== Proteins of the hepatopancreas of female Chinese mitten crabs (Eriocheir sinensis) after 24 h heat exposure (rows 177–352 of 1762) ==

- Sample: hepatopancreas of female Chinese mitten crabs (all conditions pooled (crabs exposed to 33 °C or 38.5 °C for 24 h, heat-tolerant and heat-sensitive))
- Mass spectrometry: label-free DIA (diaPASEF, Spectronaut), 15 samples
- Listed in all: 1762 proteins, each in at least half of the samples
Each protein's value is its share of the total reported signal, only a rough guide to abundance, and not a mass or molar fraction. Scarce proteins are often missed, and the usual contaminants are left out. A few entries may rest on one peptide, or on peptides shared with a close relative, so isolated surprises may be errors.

177. Hspg2 (XP_045130057.1 basement membrane-specific heparan sulfate proteoglycan core protein-like isoform X5) from Portunus trituberculatus	840 ppm
178. Tctp (AEF32710.1 translationally controlled tumor protein) from Eriocheir sinensis	830 ppm
179. PLCD4 (XP_045119196.1 LOW QUALITY PROTEIN: 1-phosphatidylinositol 4,5-bisphosphate phosphodiesterase eta-2-like) from Portunus trituberculatus	820 ppm
180. SERCA (XP_045112675.1 calcium-transporting ATPase sarcoplasmic/endoplasmic reticulum type-like isoform X1) from Portunus trituberculatus	820 ppm
181. Thop1 (XP_045134136.1 thimet oligopeptidase-like) from Portunus trituberculatus	810 ppm
182. Ppm1b (XP_045131817.1 protein phosphatase 1B-like isoform X4) from Portunus trituberculatus	810 ppm
183. RPS27 (XP_045124444.1 40S ribosomal protein S27) from Portunus trituberculatus	810 ppm
184. Mhc (XP_045127371.1 myosin heavy chain, muscle-like) from Portunus trituberculatus	800 ppm
185. Tsr3 (XP_045104968.1 18S rRNA aminocarboxypropyltransferase-like) from Portunus trituberculatus	790 ppm
186. DDX39B (XP_045119344.1 ATP-dependent RNA helicase WM6 isoform X1) from Portunus trituberculatus	790 ppm
187. sls (XP_045114224.1 LOW QUALITY PROTEIN: titin-like) from Portunus trituberculatus	790 ppm
188. Amy2 (ANG56301.1 amylase) from Eriocheir sinensis	790 ppm
189. mtap (XP_045102953.1 S-methyl-5'-thioadenosine phosphorylase-like isoform X2) from Portunus trituberculatus	790 ppm
190. FAHD1 (XP_045106860.1 acylpyruvase FAHD1, mitochondrial-like isoform X1) from Portunus trituberculatus	790 ppm
191. rpl13 (AHM25603.1 ribosomal protein L13) from Scylla paramamosain	780 ppm
192. Ethe1 (QTJ02333.1 persulfide dioxygenase) from Xenograpsus testudinatus	780 ppm
193. Gapdh (ADH43624.1 glyceraldehyde 3-phosphate dehydrogenase) from Eriocheir sinensis	770 ppm
194. SSPO (XP_045127598.1 uncharacterized protein LOC123514067) from Portunus trituberculatus	770 ppm
195. Ace (APO14259.1 juvenile hormone esterase-like carboxylesterase 1) from Eriocheir sinensis	770 ppm
196. Gstt3 (XP_045125096.1 LOW QUALITY PROTEIN: glutathione S-transferase theta-1-like) from Portunus trituberculatus	770 ppm
197. Erp44 (XP_045127399.1 endoplasmic reticulum resident protein 44-like) from Portunus trituberculatus	760 ppm
198. GSPT1 (XP_045139192.1 eukaryotic peptide chain release factor GTP-binding subunit ERF3A-like) from Portunus trituberculatus	760 ppm
199. ASAH1 (XP_045111020.1 acid ceramidase-like) from Portunus trituberculatus	740 ppm
200. Syne1 (XP_045626234.1 uncharacterized protein LOC123775278) from Procambarus clarkii	740 ppm
201. TTPAL (XP_045114533.1 retinol-binding protein pinta-like isoform X1) from Portunus trituberculatus	740 ppm
202. Tktl2 (XP_045120134.1 transketolase-like isoform X1) from Portunus trituberculatus	730 ppm
203. Ube2v2 (XP_042234358.1 ubiquitin-conjugating enzyme E2 variant 2-like isoform X1) from Homarus americanus	730 ppm
204. QDPR (XP_045121935.1 dihydropteridine reductase-like) from Portunus trituberculatus	720 ppm
205. RABGGTB (XP_045122796.1 geranylgeranyl transferase type-2 subunit beta-like) from Portunus trituberculatus	720 ppm
206. Pgi (XP_045136662.1 LOW QUALITY PROTEIN: glucose-6-phosphate isomerase-like) from Portunus trituberculatus	720 ppm
207. Idh1 (XP_045137439.1 isocitrate dehydrogenase) from Portunus trituberculatus	710 ppm
208. ANXA11 (XP_045106706.1 annexin B10-like isoform X4) from Portunus trituberculatus	710 ppm
209. ncbi_126996421 (XP_045111856.1 uncharacterized protein LOC123504955 isoform X2) from Portunus trituberculatus	710 ppm
210. alphaTub84B (XP_045137689.1 tubulin alpha-2 chain-like) from Portunus trituberculatus	700 ppm
211. EIF4B (XP_045107137.1 uncharacterized PE-PGRS family protein PE_PGRS20-like) from Portunus trituberculatus	690 ppm
212. MGAM (XP_027224882.1 maltase-glucoamylase, intestinal-like) from Penaeus vannamei	690 ppm
213. LST (XP_045132954.1 luciferin sulfotransferase-like isoform X1) from Portunus trituberculatus	690 ppm
214. betaTub56D (XP_045111002.1 tubulin beta chain-like isoform X1) from Portunus trituberculatus	690 ppm
215. XYLA (XP_042858672.1 xylose isomerase-like) from Penaeus japonicus	690 ppm
216. His2B (XP_045105333.1 histone H2B-like) from Portunus trituberculatus	690 ppm
217. RPL6 (XP_045108188.1 60S ribosomal protein L6-like) from Portunus trituberculatus	680 ppm
218. CCT4 (XP_045133097.1 T-complex protein 1 subunit delta-like) from Portunus trituberculatus	680 ppm
219. HADH (XP_045121702.1 hydroxyacyl-coenzyme A dehydrogenase, mitochondrial-like isoform X1) from Portunus trituberculatus	670 ppm
220. UBE2L3 (XP_045621532.1 ubiquitin-conjugating enzyme E2 L3-like) from Procambarus clarkii	670 ppm
221. eIF3a (XP_045132464.1 eukaryotic translation initiation factor 3 subunit A-like) from Portunus trituberculatus	670 ppm
222. ACLY (XP_045129848.1 ATP-citrate synthase-like isoform X1) from Portunus trituberculatus	670 ppm
223. eef1d (XP_045120941.1 elongation factor 1-delta-like isoform X1) from Portunus trituberculatus	670 ppm
224. boca (KAG0726907.1 LDLR chaperone boca) from Chionoecetes opilio	660 ppm
225. COPG2 (XP_045111810.1 coatomer subunit gamma-2-like) from Portunus trituberculatus	650 ppm
226. YALI0E05467g (XP_045111536.1 thiopurine S-methyltransferase-like) from Portunus trituberculatus	650 ppm
227. PODN (XP_045102674.1 oplophorus-luciferin 2-monooxygenase non-catalytic subunit-like) from Portunus trituberculatus	650 ppm
228. ncbi_126986363 (XP_045103168.1 nuclear mitotic apparatus protein 1-like isoform X2) from Portunus trituberculatus	650 ppm
229. mesh (KAG0730026.1 Protein mesh) from Chionoecetes opilio	630 ppm
230. YARS1 (XP_045134398.1 tyrosine--tRNA ligase, cytoplasmic-like) from Portunus trituberculatus	630 ppm
231. SND1 (XP_045106054.1 staphylococcal nuclease domain-containing protein 1-like) from Portunus trituberculatus	630 ppm
232. Aldh3a2 (XP_045120725.1 aldehyde dehydrogenase, dimeric NADP-preferring-like isoform X6) from Portunus trituberculatus	620 ppm
233. nrv2 (KAG0716850.1 Sodium/potassium-transporting ATPase subunit beta) from Chionoecetes opilio	620 ppm
234. Prm (XP_042236028.1 paramyosin, long form-like isoform X1) from Homarus americanus	620 ppm
235. dod (XP_045109254.1 putative peptidyl-prolyl cis-trans isomerase dodo) from Portunus trituberculatus	620 ppm
236. ncbi_126998910 (KAG0711165.1 Ribosome-binding protein 1) from Chionoecetes opilio	610 ppm
237. PEPD (QIR83479.1 xaa-Pro dipeptidase, partial) from Eriocheir sinensis	610 ppm
238. GLB1 (XP_045106280.1 beta-galactosidase-like isoform X2) from Portunus trituberculatus	610 ppm
239. ncbi_127006256 (XP_045115442.1 roquin-1-like) from Portunus trituberculatus	610 ppm
240. itgb1-a (QFU95427.1 integrin beta 3) from Eriocheir sinensis	610 ppm
241. arpp19-b (KAG7158931.1 Alpha-endosulfine-like, partial) from Homarus americanus	610 ppm
242. SNX1 (KAG0716361.1 Sorting nexin-2) from Chionoecetes opilio	610 ppm
243. HRP65 (XP_045115495.1 hrp65 protein-like isoform X2) from Portunus trituberculatus	600 ppm
244. Mal-B1 (QIR83481.1 maltase-glucoamylase, partial) from Helice tientsinensis	600 ppm
245. Pcca (KAG0720708.1 Propionyl-CoA carboxylase alpha chain, mitochondrial) from Chionoecetes opilio	600 ppm
246. Tinagl1 (KAG0715903.1 putative peptidase C1-like protein F26E4.3) from Chionoecetes opilio	600 ppm
247. adss1a (XP_045112090.1 adenylosuccinate synthetase isozyme 1 B-like) from Portunus trituberculatus	600 ppm
248. ATPsynF (XP_045138652.1 putative ATP synthase subunit f, mitochondrial) from Portunus trituberculatus	600 ppm
249. Eif4h (XP_045113016.1 eukaryotic translation initiation factor 4H-like isoform X1) from Portunus trituberculatus	590 ppm
250. NARS (XP_045138148.1 asparagine--tRNA ligase, cytoplasmic-like isoform X1) from Portunus trituberculatus	590 ppm
251. ALDH7A1 (XP_045138553.1 alpha-aminoadipic semialdehyde dehydrogenase-like) from Portunus trituberculatus	590 ppm
252. Hsc70-5 (AHA61464.1 heat shock protein 70) from Eriocheir sinensis	590 ppm
253. PGAM2 (XP_045103828.1 phosphoglycerate mutase 2-like) from Portunus trituberculatus	580 ppm
254. RPL23 (XP_042227154.1 60S ribosomal protein L23) from Homarus americanus	580 ppm
255. TXNRD1 (XP_045134908.1 LOW QUALITY PROTEIN: thioredoxin reductase 1, cytoplasmic-like) from Portunus trituberculatus	580 ppm
256. TFG (XP_045125942.1 protein TFG-like isoform X1) from Portunus trituberculatus	580 ppm
257. Pfdn1 (XP_045111688.1 prefoldin subunit 1-like) from Portunus trituberculatus	580 ppm
258. TOM1L2 (XP_045123962.1 TOM1-like protein 2 isoform X10) from Portunus trituberculatus	580 ppm
259. Sqstm1 (KAG0720807.1 Sequestosome-1) from Chionoecetes opilio	580 ppm
260. HAAO (XP_045133831.1 3-hydroxyanthranilate 3,4-dioxygenase-like) from Portunus trituberculatus	570 ppm
261. Sam-S (XP_045106323.1 S-adenosylmethionine synthase-like isoform X2) from Portunus trituberculatus	570 ppm
262. Galphaq (XP_045130636.1 guanine nucleotide-binding protein G(q) subunit alpha isoform X2) from Portunus trituberculatus	570 ppm
263. sod1 (XP_045123564.1 uncharacterized protein LOC123511604) from Portunus trituberculatus	560 ppm
264. Pa2g4 (XP_045128920.1 proliferation-associated protein 2G4-like) from Portunus trituberculatus	560 ppm
265. Gel (XP_045102445.1 gelsolin, cytoplasmic-like isoform X2) from Portunus trituberculatus	560 ppm
266. PGD (XP_045123145.1 6-phosphogluconate dehydrogenase, decarboxylating-like isoform X1) from Portunus trituberculatus	560 ppm
267. NDUFA12 (XP_045108038.1 NADH dehydrogenase [ubiquinone] 1 alpha subcomplex subunit 12-like) from Portunus trituberculatus	550 ppm
268. shi (XP_045103918.1 dynamin-like isoform X3) from Portunus trituberculatus	550 ppm
269. Ssr1 (XP_045113123.1 translocon-associated protein subunit alpha-like) from Portunus trituberculatus	550 ppm
270. CPIJ010525 (XP_045105903.1 eukaryotic translation initiation factor 3 subunit M-like isoform X2) from Portunus trituberculatus	550 ppm
271. F38B2.4 (XP_045110725.1 adenylate kinase isoenzyme 1-like isoform X1) from Portunus trituberculatus	550 ppm
272. ADK (XP_045136406.1 adenosine kinase-like isoform X1) from Portunus trituberculatus	550 ppm
273. ETFB (XP_045104164.1 electron transfer flavoprotein subunit beta-like) from Portunus trituberculatus	540 ppm
274. SKP1 (ADF32024.1 S-phase kinase-associated protein 1) from Eriocheir sinensis	540 ppm
275. Actn (XP_045134291.1 alpha-actinin, sarcomeric-like) from Portunus trituberculatus	540 ppm
276. ncbi_127004174 (XP_045130962.1 low density lipoprotein receptor adapter protein 1-like isoform X1) from Portunus trituberculatus	540 ppm
277. EDF1 (XP_045116168.1 endothelial differentiation-related factor 1-like isoform X3) from Portunus trituberculatus	530 ppm
278. GUK1 (XP_045128064.1 guanylate kinase-like isoform X1) from Portunus trituberculatus	520 ppm
279. XDH (XP_045114631.1 probable aldehyde oxidase 2) from Portunus trituberculatus	520 ppm
280. Vars1 (XP_045117346.1 LOW QUALITY PROTEIN: valine--tRNA ligase-like) from Portunus trituberculatus	510 ppm
281. ncbi_126999458 (XP_045126455.1 uncharacterized protein LOC123513388) from Portunus trituberculatus	510 ppm
282. SHMT2 (XP_045138269.1 serine hydroxymethyltransferase, mitochondrial-like isoform X1) from Portunus trituberculatus	510 ppm
283. ncbi_126997713 (AYM45055.1 putative endo-beta-1,4-mannase) from Gecarcoidea natalis	510 ppm
284. Psmc2 (XP_045607501.1 26S proteasome regulatory subunit 7) from Procambarus clarkii	510 ppm
285. Zw (XP_045125214.1 glucose-6-phosphate 1-dehydrogenase-like) from Portunus trituberculatus	500 ppm
286. rps6 (XP_045617480.1 40S ribosomal protein S6-like) from Procambarus clarkii	500 ppm
287. MOGAT1 (AXY87507.1 diacylglycerol acyltransferase 2) from Eriocheir sinensis	500 ppm
288. UGT2B20 (XP_045608864.1 UDP-glucosyltransferase 2-like) from Procambarus clarkii	500 ppm
289. EIF1AY (XP_045130728.1 eukaryotic translation initiation factor 1A, Y-chromosomal-like) from Portunus trituberculatus	490 ppm
290. arl8ba (XP_027228934.1 ADP-ribosylation factor-like protein 8B-A) from Penaeus vannamei	490 ppm
291. DDX3X (XP_045108709.1 ATP-dependent RNA helicase DDX3X-like isoform X3) from Portunus trituberculatus	490 ppm
292. cenB (XP_045600602.1 uncharacterized protein LOC123759534) from Procambarus clarkii	490 ppm
293. ncbi_127003256 (XP_045136785.1 trichohyalin-like) from Portunus trituberculatus	490 ppm
294. Dpp3 (KAG0722794.1 Dipeptidyl peptidase 3) from Chionoecetes opilio	480 ppm
295. Gnpda1 (KAG0712489.1 Glucosamine-6-phosphate isomerase) from Chionoecetes opilio	480 ppm
296. ncbi_127008721 (KAG0718739.1 Synaptobrevin) from Chionoecetes opilio	480 ppm
297. CNN3 (XP_045589762.1 myophilin-like isoform X1) from Procambarus clarkii	480 ppm
298. Pdcd6 from Scylla paramamosain	480 ppm
299. PPP2R1A (XP_045109020.1 serine/threonine-protein phosphatase 2A 65 kDa regulatory subunit A alpha isoform-like isoform X2) from Portunus trituberculatus	480 ppm
300. SPAC513.07 (KAG0710408.1 putative uncharacterized oxidoreductase) from Chionoecetes opilio	480 ppm
301. RpS9 (XP_042239773.1 40S ribosomal protein S9-like) from Homarus americanus	470 ppm
302. Sacs (XP_045132649.1 LOW QUALITY PROTEIN: sacsin-like) from Portunus trituberculatus	470 ppm
303. HNRNPH2 (XP_045104190.1 heterogeneous nuclear ribonucleoprotein H2-like isoform X4) from Portunus trituberculatus	470 ppm
304. Parcxpwex01 (XP_045596954.1 40S ribosomal protein S3a-like) from Procambarus clarkii	470 ppm
305. AAEL002956 (XP_045120360.1 probable citrate synthase 1, mitochondrial isoform X2) from Portunus trituberculatus	460 ppm
306. MYORG (XP_045108725.1 myogenesis-regulating glycosidase-like) from Portunus trituberculatus	460 ppm
307. Aldh5a1 (XP_045132964.1 succinate-semialdehyde dehydrogenase, mitochondrial-like) from Portunus trituberculatus	460 ppm
308. ncbi_127009004 (XP_045137891.1 rhodanese domain-containing protein CG4456-like isoform X1) from Portunus trituberculatus	460 ppm
309. PC (XP_045131340.1 pyruvate carboxylase, mitochondrial-like) from Portunus trituberculatus	460 ppm
310. vtg1 (XP_045115432.1 uncharacterized protein LOC123507001) from Portunus trituberculatus	460 ppm
311. Ech1 (XP_045115022.1 delta(3,5)-Delta(2,4)-dienoyl-CoA isomerase, mitochondrial-like) from Portunus trituberculatus	450 ppm
312. nep-11 (XP_027236242.1 neprilysin-1-like) from Penaeus vannamei	450 ppm
313. hint3 (KAG0714509.1 Histidine triad nucleotide-binding protein 3) from Chionoecetes opilio	450 ppm
314. CTTN1 (XP_045102043.1 src substrate protein p85-like isoform X1) from Portunus trituberculatus	450 ppm
315. CPAMD8 (ACX30003.1 farnesoic acid O-methyltransferase) from Eriocheir sinensis	440 ppm
316. ncbi_126986994	440 ppm
317. MYO6 (XP_045106889.1 myosin heavy chain 95F-like isoform X5) from Portunus trituberculatus	440 ppm
318. Eif3b (XP_045112072.1 eukaryotic translation initiation factor 3 subunit B-like) from Portunus trituberculatus	430 ppm
319. ncbi_126988420 (XP_045107259.1 uncharacterized protein LOC123502107) from Portunus trituberculatus	430 ppm
320. alphaTub84B (AEC48728.1 alpha-tubulin) from Eriocheir sinensis	430 ppm
321. Cyp3a41a (KAG0711171.1 Cytochrome P450 3A11) from Chionoecetes opilio	430 ppm
322. UPB1 (XP_045119870.1 beta-ureidopropionase-like) from Portunus trituberculatus	430 ppm
323. CRYL1 (XP_045104143.1 lambda-crystallin-like isoform X3) from Portunus trituberculatus	430 ppm
324. tef2 (AFH75400.1 elongation factor 2) from Eriocheir sinensis	430 ppm
325. ykvY (XP_045107977.1 creatinase-like isoform X2) from Portunus trituberculatus	430 ppm
326. RPL23A (XP_045131129.1 uncharacterized PE-PGRS family protein PE_PGRS54-like) from Portunus trituberculatus	430 ppm
327. ADH5 (XP_045138774.1 alcohol dehydrogenase class-3-like) from Portunus trituberculatus	430 ppm
328. shv (XP_045123335.1 dnaJ homolog shv-like) from Portunus trituberculatus	430 ppm
329. Ftcd (XP_045107943.1 formimidoyltransferase-cyclodeaminase-like) from Portunus trituberculatus	420 ppm
330. ND-ACP (XP_045117566.1 acyl carrier protein, mitochondrial-like) from Portunus trituberculatus	420 ppm
331. Brox (XP_045129847.1 BRO1 domain-containing protein BROX-like) from Portunus trituberculatus	420 ppm
332. ncbi_126999042 (XP_045135537.1 uncharacterized protein LOC123518662 isoform X2) from Portunus trituberculatus	420 ppm
333. CSTA (ADF87935.1 cystatin) from Eriocheir sinensis	420 ppm
334. si:dkey-18l1.1 (XP_045135353.1 LOW QUALITY PROTEIN: von Willebrand factor A domain-containing protein 8-like) from Portunus trituberculatus	420 ppm
335. Mo25 (XP_042233052.1 protein Mo25-like) from Homarus americanus	420 ppm
336. BSG (XP_045135645.1 hemicentin-1-like) from Portunus trituberculatus	420 ppm
337. ncbi_126987533 (XP_045104808.1 uncharacterized protein LOC123500167 isoform X2) from Portunus trituberculatus	420 ppm
338. CCT3 (XP_045111104.1 T-complex protein 1 subunit gamma-like) from Portunus trituberculatus	420 ppm
339. ncbi_126986784 (XP_045118155.1 LOW QUALITY PROTEIN: neuroblast differentiation-associated protein AHNAK-like) from Portunus trituberculatus	420 ppm
340. Ppp6c (XP_045124609.1 serine/threonine-protein phosphatase 6 catalytic subunit-like) from Portunus trituberculatus	410 ppm
341. Vinc (XP_045625407.1 vinculin-like isoform X1) from Procambarus clarkii	410 ppm
342. CG11899 (XP_045104614.1 probable phosphoserine aminotransferase isoform X2) from Portunus trituberculatus	410 ppm
343. MAPk-Ak2 (XP_045114428.1 MAP kinase-activated protein kinase 2-like) from Portunus trituberculatus	410 ppm
344. vha-10 (KAG0696222.1 V-type proton ATPase subunit G) from Chionoecetes opilio	410 ppm
345. Glod4 (XP_045122523.1 glyoxalase domain-containing protein 4-like) from Portunus trituberculatus	410 ppm
346. RpL3 (XP_045128887.1 60S ribosomal protein L3-like) from Portunus trituberculatus	410 ppm
347. PFDN2 (XP_045107014.1 prefoldin subunit 2-like) from Portunus trituberculatus	410 ppm
348. sesB (AHC54390.1 adenine nucleotide translocase 2) from Scylla paramamosain	410 ppm
349. ncbi_127009951 (XP_045113777.1 E3 ubiquitin-protein ligase TRIM56-like) from Portunus trituberculatus	410 ppm
350. C14orf119 (XP_045109330.1 uncharacterized protein LOC123503544) from Portunus trituberculatus	400 ppm
351. EH1 (QLH02000.1 juvenile hormone epoxide hydrolase) from Eriocheir sinensis	400 ppm
352. FKBP2 (XP_045107404.1 peptidyl-prolyl cis-trans isomerase FKBP2-like) from Portunus trituberculatus	400 ppm